== Arid1a, AT-rich interactive domain-containing protein 1A, Mus musculus (entries 1 to 167 of 335) ==

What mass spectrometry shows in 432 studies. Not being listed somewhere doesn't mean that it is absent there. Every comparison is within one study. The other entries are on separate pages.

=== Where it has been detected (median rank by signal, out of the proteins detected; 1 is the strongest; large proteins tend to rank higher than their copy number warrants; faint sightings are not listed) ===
• Hoxb8 progenitor cells  #260 of 4800 (1 study)
• embryo head  #360 of 7400 (1 study)
• Th17 cells  #340 of 6000 (1 study)
• posterior presomitic mesoderm  #520 of 7400 (1 study)
• anterior presomitic mesoderm  #570 of 7500 (1 study)
• cortical neurons (Mus musculus with West Nile virus)  #460 of 4800 (1 study)
• somites  #610 of 7500 (1 study)
• ML-1 cells  #650 of 7000 (1 study)
• Hepa 1-6 cells  #730 of 7800 (1 study)
• bone marrow pro/pre-B cells  #560 of 4200 (1 study)
• lymph node T cells  #750 of 7000 (1 study)
• blood progenitor cells  #820 of 8300 (1 study)
• preMegE bone marrow progenitors  #590 of 4200 (1 study)
• spleen B cells  #700 of 5900 (2 studies, 690 to 700)
• kidney medullary cells  #590 of 4200 (1 study)
• Hoxb8-derived neutrophils  #570 of 3900 (1 study)
• induced regulatory T cells  #590 of 3800 (1 study)
• B16-F10 cells  #850 of 7400 (1 study)
• activated splenocytes  #730 of 5000 (1 study)
• AML cells  #770 of 5600 (1 study)
• Th2 cells  #880 of 7200 (2 studies, 780 to 980)
• B cells  #810 of 6000 (3 studies, 460 to 1400)
• embryo  #790 of 5700 (1 study)
• head  #810 of 5800 (1 study)
• quadriceps muscle  #600 of 3100 (1 study)
• activated B cells  #960 of 7800 (2 studies, 890 to 1000)
• neocortex  #800 of 5100 (1 study)
• preCFU-E bone marrow progenitors  #760 of 4400 (1 study)
• colon epithelium (Mus musculus with Citrobacter rodentium)  #920 of 6300 (1 study)
• peritoneal mast cells  #800 of 4700 (1 study)
• retinal progenitor cells  #850 of 4700 (1 study)
• spermatogonia  #970 of 5900 (2 studies, 700 to 1200)
• bone marrow monocytes  #850 of 4100 (1 study)
• forebrain  #1200 of 7600 (1 study)
• cytotoxic T cells  #1100 of 6600 (5 studies, 950 to 1700)
• activated CD4+ T cells  #940 of 4600 (2 studies, 790 to 1100)
• neural progenitor cells  #970 of 4600 (2 studies, 660 to 1300)
• tendon  #700 of 2300 (1 study)
• gastruloids  #1000 of 5000 (1 study)
• naive CD4+ T cells  #870 of 3500 (4 studies, 400 to 1300)
• peritoneal exudate cells  #1000 of 4700 (1 study)
• tail tendon  #720 of 2300 (1 study)
• CD4+ T cells  #1200 of 6600 (8 studies, middle half 790 to 1600)
• primary myoblasts  #1100 of 5000 (2 studies, 860 to 1300)
• lineage-negative bone marrow cells  #960 of 4000 (1 study)
• natural killer cells  #1100 of 4600 (1 study)
• NSC-34 cells  #1200 of 6300 (1 study)
• spinal cord stem cell cultures  #1100 of 4900 (1 study)
• bone marrow inflammatory monocytes  #1300 of 6700 (1 study)
• glomeruli  #1600 of 9700 (1 study)
• E0771 cells  #1300 of 6000 (1 study)
• embryonic stem cells  #1200 of 5000 (25 studies, middle half 960 to 1300)
• thymus  #1500 of 7900 (2 studies)
• spleen T cells  #970 of 3300 (1 study)
• naive CD8+ T cells  #1200 of 4700 (2 studies, 940 to 1500)
• spinal cord neural stem cells  #1300 of 5400 (1 study)
• CD8+ T cells  #1400 of 6500 (14 studies, middle half 1000 to 1600)
• pancreatic epithelial cells  #1300 of 5400 (1 study)
• MutuDC cells  #1400 of 6400 (1 study)
• T cells  #1400 of 6100 (3 studies, 560 to 2000)
• inhibitory forebrain neurons  #1100 of 3800 (1 study)
• hepatoma cells  #1700 of 8600 (1 study)
• forebrain excitatory neurons  #1300 of 4700 (1 study)
• leukemia stem cells  #1500 of 6100 (2 studies)
• Neuro-2a cells  #1600 of 6900 (3 studies, 1100 to 2300)
• MH22a cells  #1500 of 6300 (1 study)
• T-cell blasts  #1200 of 4100 (1 study)
• lung tumor  #1400 of 5000 (2 studies, 300 to 2500)
• Ba/F3 cells  #1400 of 4900 (3 studies, 1400 to 1500)
• spermatocytes  #1700 of 7000 (1 study)
• bone marrow-derived macrophages  #1600 of 6200 (7 studies, 360 to 2900)
• muscle stem cells  #1600 of 5900 (2 studies, 1100 to 2100)
• dorsal root ganglion macrophages  #920 of 1900 (1 study)
• pluripotent stem cells  #1800 of 7000 (1 study)
• neural stem cells  #1400 of 4000 (3 studies, 1300 to 2600)
• pre-B cells  #1200 of 3000 (2 studies, 950 to 1400)
• cortical projection neurons  #820 of 1400 (1 study)
• embryonic cerebral cortex  #1700 of 6200 (2 studies, 1600 to 1800)
• MIN6 cells  #1600 of 5600 (2 studies, 1500 to 1800)
• cortical cultures  #1100 of 2700 (2 studies, 360 to 1900)
• bone marrow  #1500 of 4400 (4 studies, 240 to 2800)
• Hoxb8-FL cells  #1100 of 2600 (1 study)
• microglia  #1800 of 6300 (7 studies, 920 to 2600)
• intestinal organoids  #1600 of 4600 (3 studies, 1600 to 2100)
• N9 microglia  #1900 of 6300 (1 study)
• lung adenocarcinoma cells  #1800 of 5500 (1 study)
• fibroblasts  #1900 of 6400 (2 studies, 1800 to 2000)
• mIMCD-3 cells  #1700 of 5100 (2 studies, 1500 to 1900)
• cortical neurons  #1800 of 5800 (6 studies, 380 to 2800)
• colon  #2300 of 8800 (3 studies, 1400 to 3400)
• colon epithelial cells  #1900 of 5800 (4 studies, 890 to 2900)
• ovary  #2000 of 6900 (2 studies)
• CGR8 cells  #1900 of 6000 (1 study)
• J774A.1 cells  #1900 of 5900 (1 study)
• neuroblastoma tumor  #2200 of 8200 (2 studies, 2100 to 2400)
• pelvis  #1900 of 6100 (1 study)
• B16 cells  #1900 of 5600 (1 study)
• femur  #2000 of 6200 (1 study)
• cerebral cortex  #2100 of 6700 (4 studies, 1200 to 3100)
• glomerular endothelial cells  #1600 of 4000 (1 study)
• cardiac outflow tract  #2000 of 6200 (1 study)
• mini-oocytes  #2000 of 6000 (1 study)
• spleen  #2200 of 7000 (10 studies, middle half 1800 to 2300)
• liver sinusoidal endothelial cells  #2100 of 6500 (1 study)
• neural retina  #2100 of 6200 (2 studies, 2000 to 2200)
• embryonic fibroblasts  #2200 of 6500 (15 studies, middle half 1600 to 2500)
• olfactory bulb  #1900 of 5200 (2 studies, 1600 to 2200)
• cortical astrocytes  #2200 of 6500 (1 study)
• cerebral microvessels  #1300 of 2300 (1 study)
• forearm bone  #2200 of 6400 (1 study)
• blood basophils  #1700 of 3700 (1 study)
• glomerulus  #2200 of 6200 (4 studies, 2000 to 2700)
• spinal cord macrophages  #2500 of 8400 (1 study)
• marginal zone B cells  #1900 of 4900 (1 study)
• splenic marginal zone B cells  #1900 of 4900 (1 study)
• cortical cultures (Mus musculus with Human alphaherpesvirus 1)  #1800 of 4100 (1 study)
• round spermatids  #2400 of 7000 (1 study)
• bone marrow neutrophils  #1800 of 4000 (3 studies, 1700 to 1800)
• RAW264.7 cells  #2100 of 5100 (4 studies, 1400 to 2600)
• IMG microglial cells  #2600 of 7700 (2 studies, 2400 to 2800)
• mast cells  #2400 of 6600 (1 study)
• kidney glomerulus  #2700 of 8800 (1 study)
• liver endothelial cells  #1900 of 4100 (1 study)
• BMA3.1A7 cells  #2200 of 5500 (1 study)
• muscle satellite cells  #1600 of 2700 (1 study)
• small cell lung cancer cells  #2300 of 5700 (1 study)
• colon (Mus musculus with Citrobacter rodentium)  #2100 of 4700 (1 study)
• hematopoietic progenitor cells  #2500 of 6600 (1 study)
• γδT17 cells  #2400 of 6100 (1 study)
• podocytes  #2300 of 5500 (2 studies)
• cecal submucosal edema  #1400 of 2100 (1 study)
• jejunum  #2800 of 7600 (2 studies, 1900 to 3600)
• ileum  #2500 of 6100 (1 study)
• bone marrow-derived dendritic cells  #1800 of 3200 (1 study)
• calvaria  #2200 of 4600 (1 study)
• BV-2 cells  #2500 of 6200 (3 studies, 2200 to 4000)
• lung  #2500 of 6000 (14 studies, middle half 2000 to 2700)
• mesangial cells  #1900 of 3500 (1 study)
• NIH-3T3 cells  #2700 of 6800 (3 studies, 2100 to 2700)
• subcutaneous white adipose tissue  #2500 of 5900 (2 studies, 980 to 4000)
• lung neutrophils  #2100 of 4000 (2 studies)
• heart  #2500 of 5900 (5 studies, 1700 to 3200)
• intestine  #2900 of 7800 (2 studies, 2300 to 3500)
• immortalized bone marrow-derived macrophages  #2300 of 4800 (4 studies, 1500 to 2400)
• lung fibroblasts  #2800 of 7100 (1 study)
• retina  #2300 of 4600 (8 studies, middle half 1700 to 2900)
• small intestine epithelium  #2400 of 4900 (1 study)
• peritoneal macrophages  #2900 of 6800 (1 study)
• pancreatic cancer cells  #2900 of 7100 (1 study)
• Y1 cells  #2000 of 3400 (1 study)
• primary neurons  #3300 of 9200 (1 study)
• distal colon  #2700 of 6000 (1 study)
• frontal cortex  #2600 of 5400 (2 studies, 2400 to 2800)
• alveolar type 2 cells  #2200 of 3700 (1 study)
• KP-1 cells  #2100 of 3600 (1 study)
• proximal colon  #2800 of 5900 (1 study)
• C2C12 cells  #2800 of 6100 (2 studies, 2000 to 3600)
• stomach  #3200 of 7700 (3 studies, 3100 to 5100)
• kidney  #2800 of 5900 (10 studies, middle half 2500 to 3600)
• cortex  #3000 of 6700 (1 study)
• preosteoclasts  #2700 of 5600 (1 study)
• blood myeloid cells  #2900 of 6000 (1 study)
• midbrain  #2600 of 5100 (1 study)
• hippocampus  #3000 of 6600 (10 studies, middle half 2500 to 3600)
• lens  #2100 of 3200 (1 study)
• hepatocytes  #3100 of 7100 (2 studies, 2700 to 3600)
• cultured microglia  #3200 of 7000 (1 study)